TCDM_02281 (Short-chain dehydrogenase) in Trypanosoma cruzi [V5BS47]

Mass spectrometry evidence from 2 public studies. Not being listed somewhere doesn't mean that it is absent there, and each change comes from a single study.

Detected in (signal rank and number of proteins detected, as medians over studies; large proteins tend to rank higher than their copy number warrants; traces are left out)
cultured cells  no. 1200 of 3400 (2 studies, 920 to 1500)
cultured cells (Trypanosoma cruzi with Rattus norvegicus)  no. 1300 of 3100 (1 study)

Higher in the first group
cell-derived trypomastigotes vs epimastigotes, in Trypanosoma cruzi Sylvio X10 cell culture-derived trypomastigotes from infected H9-C2 cardiomyocyte cultures vs Trypanosoma cruzi Sylvio X10 epimastigotes from axenic culture: 1.4-fold (n=4)

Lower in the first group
metacyclic trypomastigotes vs epimastigotes, in Trypanosoma cruzi Sylvio X10 metacyclic trypomastigotes purified from culture vs Trypanosoma cruzi Sylvio X10 epimastigotes from axenic culture: 1.3-fold (n=4)
amastigotes vs epimastigotes, in Trypanosoma cruzi Sylvio X10 amastigotes purified from infected H9-C2 cardiomyocyte cultures vs Trypanosoma cruzi Sylvio X10 epimastigotes from axenic culture: 1.6-fold (n=4)